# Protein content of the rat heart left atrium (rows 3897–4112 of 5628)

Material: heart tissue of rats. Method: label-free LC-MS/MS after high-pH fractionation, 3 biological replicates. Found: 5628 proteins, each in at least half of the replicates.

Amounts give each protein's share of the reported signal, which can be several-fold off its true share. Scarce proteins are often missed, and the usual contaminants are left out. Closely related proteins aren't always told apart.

| Gene name | Protein name | Share (ppm) | Seen in |
| --- | --- | --- | --- |
| Pik3c3 | phosphatidylinositol 3-kinase, catalytic subunit type 3 | 7.1 | 3/3 |
| Spns1 | Protein spinster homolog 1 | 7 | 2/3 |
| Naa30 | N(alpha)-acetyltransferase 30, NatC catalytic subunit | 7 | 3/3 |
| Impad1 | inositol monophosphatase 3-like | 7 | 3/3 |
| Arhgef37 | Rho guanine nucleotide exchange factor (GEF) 37 | 7 | 3/3 |
| Rbm15 | RNA binding motif protein 15 | 7 | 3/3 |
| RGD1562987 | similar to cDNA sequence BC031181 | 7 | 2/3 |
| Smim12 | Small integral membrane protein 12 | 7 | 2/3 |
| Sf3b4 | splicing factor 3b, subunit 4 | 7 | 3/3 |
| Wdr6 | tRNA (34-2'-O)-methyltransferase regulator WDR6 | 7 | 3/3 |
| Fastkd2 | FAST kinase domains 2 | 7 | 3/3 |
| Atg5 | autophagy related 5 | 7 | 3/3 |
| Slc43a1 | solute carrier family 43 (amino acid system L transporter), member 1 | 7 | 3/3 |
| Rgl2 | ral guanine nucleotide dissociation stimulator-like 2 | 7 | 3/3 |
| Irgq | immunity-related GTPase family, Q | 7 | 3/3 |
| Chm | choroideremia (Rab escort protein 1) | 7 | 3/3 |
| Trio | trio Rho guanine nucleotide exchange factor | 7 | 3/3 |
| Dym | Dymeclin | 6.9 | 3/3 |
| Csad | cysteine sulfinic acid decarboxylase | 6.9 | 3/3 |
| Dpy30 | dpy-30 homolog (C. elegans) | 6.9 | 3/3 |
| Dus3l | dihydrouridine synthase 3-like (S. cerevisiae) | 6.9 | 3/3 |
| RGD1565536 | similar to hypothetical protein | 6.9 | 3/3 |
| Rpap3 | RNA polymerase II associated protein 3 | 6.9 | 3/3 |
| Ergic3 | ERGIC and golgi 3 | 6.9 | 3/3 |
| Ascc1 | activating signal cointegrator 1 complex subunit 1 | 6.9 | 3/3 |
| Gsta5 | glutathione S-transferase alpha 5 | 6.9 | 3/3 |
| Ric8a | Chaperone Ric-8A | 6.9 | 3/3 |
| Lrrfip1 | leucine rich repeat (in FLII) interacting protein 1 | 6.9 | 3/3 |
| Rhoc | ras homolog family member C | 6.9 | 2/3 |
| Fn3k | fructosamine 3 kinase | 6.9 | 3/3 |
| Sdf2 | stromal cell derived factor 2 | 6.8 | 3/3 |
| Cnnm4 | Metal transporter CNNM4 | 6.8 | 3/3 |
| Metap1d | methionyl aminopeptidase type 1D (mitochondrial) | 6.8 | 3/3 |
| Ppfia1 | protein tyrosine phosphatase, receptor type, f polypeptide (PTPRF), interacting protein (liprin), alpha 1 | 6.8 | 3/3 |
| Col4a2 | collagen, type IV, alpha 2 | 6.8 | 3/3 |
| Dpagt1 | dolichyl-phosphate (UDP-N-acetylglucosamine) N-acetylglucosaminephosphotransferase 1 (GlcNAc-1-P transferase) | 6.8 | 3/3 |
| Xrn1 | 5-3 exoribonuclease 1-like | 6.8 | 3/3 |
| Otulin | OTU deubiquitinase with linear linkage specificity | 6.8 | 3/3 |
| Carnmt1 | similar to RIKEN cDNA 2410127L17 | 6.8 | 3/3 |
| Chmp7 | charged multivesicular body protein 7 | 6.8 | 3/3 |
| Tgfbr2 | transforming growth factor, beta receptor 2 | 6.8 | 3/3 |
| Tefm | transcription elongation factor, mitochondrial | 6.8 | 3/3 |
| Agpat1 | 1-acylglycerol-3-phosphate O-acyltransferase 1 | 6.8 | 3/3 |
| Ctsz | Cathepsin Z | 6.8 | 3/3 |
| Ddrgk1 | DDRGK domain containing 1 | 6.8 | 3/3 |
| Tprkb | Tp53rk binding protein | 6.8 | 3/3 |
| Ylpm1 | YLP motif containing 1 | 6.8 | 3/3 |
| Slc30a1 | Proton-coupled zinc antiporter SLC30A1 | 6.7 | 3/3 |
| Sqstm1 | Sequestosome-1 | 6.7 | 3/3 |
| Ankrd13a | ankyrin repeat domain 13a | 6.7 | 3/3 |
| Tmem186 | Transmembrane protein 186 | 6.7 | 3/3 |
| Prorsd1 | prolyl-tRNA synthetase associated domain containing 1 | 6.7 | 3/3 |
| Ovca2 | ovarian tumor suppressor candidate 2 | 6.7 | 3/3 |
| Bcas2 | breast carcinoma amplified sequence 2 | 6.7 | 3/3 |
| Pcolce | procollagen C-endopeptidase enhancer | 6.7 | 3/3 |
| Xrcc5 | X-ray repair complementing defective repair in Chinese hamster cells 5 | 6.7 | 3/3 |
| Clec2g | C-type lectin domain family 2, member G | 6.7 | 3/3 |
| Plscr4 | phospholipid scramblase 4 | 6.7 | 2/3 |
| Smpd2 | Sphingomyelin phosphodiesterase 2 | 6.7 | 3/3 |
| Ppp3cc | protein phosphatase 3, catalytic subunit, gamma isoform | 6.7 | 3/3 |
| Cenpe | centromere protein E | 6.7 | 2/3 |
| Smarcc1 | SWI/SNF related, matrix associated, actin dependent regulator of chromatin, subfamily c, member 1 | 6.7 | 3/3 |
| Zhx2 | Zinc fingers and homeoboxes protein 2 | 6.7 | 3/3 |
| Pik3ip1 | Phosphoinositide-3-kinase-interacting protein 1 | 6.6 | 3/3 |
| Srp19 | signal recognition particle 19 | 6.6 | 3/3 |
| Ppp1r14c | Protein phosphatase 1 regulatory subunit 14C | 6.6 | 3/3 |
| Arhgef6 | Rac/Cdc42 guanine nucleotide exchange factor (GEF) 6 | 6.6 | 3/3 |
| Mnda | myeloid cell nuclear differentiation antigen | 6.6 | 3/3 |
| Gfod1 | glucose-fructose oxidoreductase domain containing 1 | 6.6 | 3/3 |
| Ranbp10 | RAN binding protein 10 | 6.6 | 3/3 |
| Fez2 | fasciculation and elongation protein zeta 2 (zygin II) | 6.6 | 3/3 |
| Ppp3cb | protein phosphatase 3, catalytic subunit, beta isozyme | 6.6 | 3/3 |
| Tacc1 | transforming, acidic coiled-coil containing protein 1 | 6.6 | 3/3 |
| Yod1 | Ubiquitin thioesterase OTU1 | 6.6 | 3/3 |
| Abcb9 | ABC-type oligopeptide transporter ABCB9 | 6.5 | 3/3 |
| Hgfac | HGF activator | 6.5 | 3/3 |
| Map6 | microtubule-associated protein 6 | 6.5 | 3/3 |
| Cdc73 | cell division cycle 73 | 6.5 | 3/3 |
| Dhx29 | DEAH (Asp-Glu-Ala-His) box polypeptide 29 | 6.5 | 3/3 |
| Hacl1 | 2-hydroxyacyl-CoA lyase 1 | 6.5 | 3/3 |
| Tmco1 | transmembrane and coiled-coil domains 1 | 6.5 | 3/3 |
| Magi1 | membrane associated guanylate kinase, WW and PDZ domain containing 1 | 6.5 | 3/3 |
| Uckl1 | uridine-cytidine kinase 1-like 1 | 6.5 | 3/3 |
| Tma7 | translational machinery associated 7 homolog | 6.5 | 2/3 |
| Arpin | actin-related protein 2/3 complex inhibitor | 6.5 | 3/3 |
| Mtmr9 | myotubularin related protein 9 | 6.5 | 3/3 |
| Otud7b | OTU deubiquitinase 7B | 6.4 | 3/3 |
| Gde1 | glycerophosphodiester phosphodiesterase 1 | 6.4 | 3/3 |
| Nudt1 | Oxidized purine nucleoside triphosphate hydrolase | 6.4 | 3/3 |
| Akap10 | A kinase (PRKA) anchor protein 10 | 6.4 | 2/3 |
| Gtf3c1 | general transcription factor IIIC, polypeptide 1, alpha | 6.4 | 3/3 |
| Jagn1 | Protein jagunal homolog 1 | 6.4 | 3/3 |
| Vav2 | vav 2 guanine nucleotide exchange factor | 6.4 | 3/3 |
| Rwdd1 | RWD domain containing 1 | 6.4 | 3/3 |
| Gnpda2 | glucosamine-6-phosphate deaminase 2 | 6.4 | 3/3 |
| Rnf214 |  | 6.4 | 3/3 |
| ENSRNOG00000050560 | polymerase (RNA) II (DNA directed) polypeptide I | 6.4 | 3/3 |
| Phactr2 | phosphatase and actin regulator 2 | 6.4 | 3/3 |
| Xrcc4 | X-ray repair complementing defective repair in Chinese hamster cells 4 | 6.3 | 3/3 |
| Mief2 | mitochondrial elongation factor 2 | 6.3 | 3/3 |
| RGD1305938 | similar to expressed sequence AW549877 | 6.3 | 3/3 |
| Arhgef2 | Rho guanine nucleotide exchange factor 2 | 6.3 | 3/3 |
| Abcb3 | transporter 2, ATP-binding cassette, sub-family B (MDR/TAP) | 6.3 | 3/3 |
| Ppp4c | protein phosphatase 4, catalytic subunit | 6.3 | 3/3 |
| Fstl1 | follistatin-like 1 | 6.3 | 3/3 |
| Ints1 | integrator complex subunit 1 | 6.3 | 3/3 |
| Sun1 | Sad1 and UNC84 domain containing 1 | 6.3 | 3/3 |
| Polr2d | polymerase (RNA) II (DNA directed) polypeptide D | 6.3 | 3/3 |
| Lyz2 | lysozyme C type 2 | 6.3 | 3/3 |
| Trappc2l | Trafficking protein particle complex subunit 2-like protein | 6.3 | 3/3 |
| Zfp259 | zinc finger protein 259 | 6.3 | 3/3 |
| Cbfb | core-binding factor, beta subunit | 6.3 | 3/3 |
| Sgce | sarcoglycan, epsilon | 6.3 | 2/3 |
| Cd200 | Cd200 molecule | 6.3 | 3/3 |
| Sf3b5 | splicing factor 3b, subunit 5 | 6.3 | 3/3 |
| Txndc15 | Thioredoxin domain-containing protein 15 | 6.3 | 3/3 |
| Mettl26 | Methyltransferase-like 26 | 6.3 | 3/3 |
| Nr2f2 | COUP transcription factor 2 | 6.2 | 3/3 |
| Arl8a | ADP-ribosylation factor-like 8A | 6.2 | 3/3 |
| Fcgrt | Fc fragment of IgG, receptor, transporter, alpha | 6.2 | 3/3 |
| Tsc2 | tuberous sclerosis 2 | 6.2 | 3/3 |
| Txndc9 | thioredoxin domain containing 9 | 6.2 | 3/3 |
| Gna12 | Guanine nucleotide-binding protein subunit alpha-12 | 6.2 | 3/3 |
| Nmnat3 | nicotinamide nucleotide adenylyltransferase 3 | 6.2 | 3/3 |
| Cyth1 | Cytohesin-1 | 6.2 | 3/3 |
| Pyurf | Protein preY, mitochondrial | 6.2 | 3/3 |
| Lsm14b | LSM14B, SCD6 homolog B (S. cerevisiae) | 6.2 | 3/3 |
| Ggcx | gamma-glutamyl carboxylase | 6.2 | 3/3 |
| Vcam1 | vascular cell adhesion molecule 1 | 6.2 | 3/3 |
| Sepsecs | Sep (O-phosphoserine) tRNA:Sec (selenocysteine) tRNA synthase | 6.2 | 3/3 |
| Thoc6 | THO complex subunit 6 homolog | 6.2 | 3/3 |
| Mcur1 | mitochondrial calcium uniporter regulator 1 | 6.1 | 3/3 |
| Spag7 | sperm associated antigen 7 | 6.1 | 3/3 |
| Vps41 | vacuolar protein sorting 41 homolog (S. cerevisiae) | 6.1 | 3/3 |
| Wdsub1 | WD repeat, sterile alpha motif and U-box domain containing 1 | 6.1 | 3/3 |
| Zfpl1 | zinc finger protein-like 1 | 6.1 | 3/3 |
| Fmnl3 | formin-like 3 | 6.1 | 3/3 |
| Ppp2r2d | protein phosphatase 2, regulatory subunit B, delta | 6.1 | 3/3 |
| Sec14l2 | SEC14-like 2 (S. cerevisiae) | 6.1 | 3/3 |
| Miga2 | family with sequence similarity 73, member B | 6.1 | 3/3 |
| Kdsr | 3-ketodihydrosphingosine reductase | 6.1 | 3/3 |
| Abcb1a | ATP-binding cassette, sub-family B (MDR/TAP), member 1A | 6.1 | 3/3 |
| Nup160 | nucleoporin 160 | 6.1 | 3/3 |
| Prkce | protein kinase C, epsilon | 6.1 | 3/3 |
| St3gal5 | Lactosylceramide alpha-2,3-sialyltransferase | 6.1 | 3/3 |
| Cherp | calcium homeostasis endoplasmic reticulum protein | 6.1 | 3/3 |
| Plpp3 | phosphatidic acid phosphatase type 2B | 6.1 | 3/3 |
| Adgrl2 | latrophilin 2 | 6.1 | 3/3 |
| Rassf3 | Ras association (RalGDS/AF-6) domain family member 3 | 6 | 3/3 |
| Rab31 | RAB31, member RAS oncogene family | 6 | 3/3 |
| Ankrd50 | ankyrin repeat domain 50 | 6 | 3/3 |
| Sec61g | Sec61 gamma subunit-like | 6 | 2/3 |
| Selenos | VCP-interacting membrane protein | 6 | 3/3 |
| Pde4b | phosphodiesterase 4B, cAMP specific | 6 | 3/3 |
| Eif2c1 | argonaute RISC catalytic component 1 | 6 | 3/3 |
| Ddx50 | DEAD (Asp-Glu-Ala-Asp) box polypeptide 50 | 6 | 3/3 |
| Pggt1b | Geranylgeranyl transferase type-1 subunit beta | 6 | 3/3 |
| Pnn | pinin, desmosome associated protein | 6 | 3/3 |
| Dpf2 | D4, zinc and double PHD fingers family 2 | 6 | 3/3 |
| Cdk6 | cyclin-dependent kinase 6 | 6 | 3/3 |
| rCG_21092 |  | 6 | 3/3 |
| Spon1 | spondin 1, extracellular matrix protein | 6 | 3/3 |
| Jam3 | Junctional adhesion molecule C | 5.9 | 3/3 |
| Luzp1 | leucine zipper protein 1 | 5.9 | 3/3 |
| Smchd1 | structural maintenance of chromosomes flexible hinge domain containing 1 | 5.9 | 3/3 |
| Lipa | lipase A, lysosomal acid, cholesterol esterase | 5.9 | 3/3 |
| ENSRNOG00000042996 | Uncharacterized protein | 5.9 | 3/3 |
| Usp11 | ubiquitin specific peptidase 11 | 5.9 | 3/3 |
| Maged1 | Melanoma-associated antigen D1 | 5.9 | 3/3 |
| Exosc9 | Exosome complex component RRP45 | 5.9 | 3/3 |
| Fip1l1 | factor interacting with PAPOLA and CPSF1 | 5.9 | 3/3 |
| Ncs1 | neuronal calcium sensor 1 | 5.9 | 3/3 |
| ENSRNOG00000030177 | Uncharacterized protein | 5.9 | 3/3 |
| Nf1 | neurofibromin 1 | 5.9 | 3/3 |
| Slc25a35 | solute carrier family 25, member 35 | 5.9 | 3/3 |
| Eif1ax | eukaryotic translation initiation factor 1A, X-linked | 5.9 | 2/3 |
| Smim8 | small integral membrane protein 8 | 5.9 | 3/3 |
| Prpf3 | pre-mRNA processing factor 3 | 5.9 | 3/3 |
| Acat2l1 | similar to Ab2-076 | 5.9 | 3/3 |
| Enpp4 | ectonucleotide pyrophosphatase/phosphodiesterase 4 | 5.9 | 3/3 |
| Sap30bp | SAP30 binding protein | 5.9 | 2/3 |
| Npl | N-acetylneuraminate pyruvate lyase | 5.8 | 3/3 |
| Cbx1 | chromobox homolog 1 | 5.8 | 3/3 |
| RGD1304884 | similar to RIKEN cDNA 6430548M08 | 5.8 | 3/3 |
| Trip4 | thyroid hormone receptor interactor 4 | 5.8 | 3/3 |
| Patj | InaD-like protein | 5.8 | 3/3 |
| Rint1 | RAD50 interactor 1 | 5.8 | 3/3 |
| Paf1 | RNA polymerase II-associated factor 1 homolog | 5.8 | 3/3 |
| Pigk | phosphatidylinositol glycan anchor biosynthesis, class K | 5.8 | 3/3 |
| Taok1 | TAO kinase 1 | 5.8 | 3/3 |
| Pex3 | peroxisomal biogenesis factor 3 | 5.8 | 3/3 |
| Tsc1 | tuberous sclerosis 1 | 5.8 | 3/3 |
| Rabac1 | Prenylated Rab acceptor protein 1 | 5.8 | 3/3 |
| Hacd2 | protein tyrosine phosphatase-like (proline instead of catalytic arginine), member b | 5.8 | 2/3 |
| G4 | Uncharacterized protein C6orf47 homolog | 5.8 | 3/3 |
| Csnk1g3 | casein kinase 1, gamma 3 | 5.8 | 3/3 |
| Fen1 | Flap endonuclease 1 | 5.8 | 3/3 |
| Pdp2 | [Pyruvate dehydrogenase [acetyl-transferring]]-phosphatase 2, mitochondrial | 5.8 | 3/3 |
| Echdc1 | enoyl CoA hydratase domain containing 1 | 5.8 | 3/3 |
| Engase | endo-beta-N-acetylglucosaminidase | 5.7 | 3/3 |
| Dhtkd1 | dehydrogenase E1 and transketolase domain containing 1 | 5.7 | 3/3 |
| Nup37 | nucleoporin 37 | 5.7 | 3/3 |
| Ppp4r3a | SMEK homolog 1, suppressor of mek1 (Dictyostelium) | 5.7 | 3/3 |
| Larp4b | La ribonucleoprotein domain family, member 4B | 5.7 | 3/3 |
| Homer3 | homer homolog 3 (Drosophila) | 5.7 | 3/3 |
| Enoph1 | Enolase-phosphatase E1 | 5.7 | 2/3 |
| Sp100 | SP100 nuclear antigen | 5.7 | 3/3 |
| Rftn1 | raftlin lipid raft linker 1 | 5.7 | 3/3 |
| Crlf3 | cytokine receptor-like factor 3 | 5.7 | 3/3 |
| Parp9 | poly (ADP-ribose) polymerase family, member 9 | 5.7 | 3/3 |
| Ptcd2 | pentatricopeptide repeat domain 2 | 5.7 | 3/3 |
| Card6 | caspase recruitment domain family, member 6 | 5.7 | 3/3 |
| Nif3l1 | NIF3 NGG1 interacting factor 3-like 1 (S. cerevisiae) | 5.7 | 3/3 |
| Dph6 | diphthamine biosynthesis 6 | 5.7 | 3/3 |
| Itpr2 | inositol 1,4,5-trisphosphate receptor, type 2 | 5.7 | 3/3 |
| Hsd11b1 | hydroxysteroid 11-beta dehydrogenase 1 | 5.7 | 3/3 |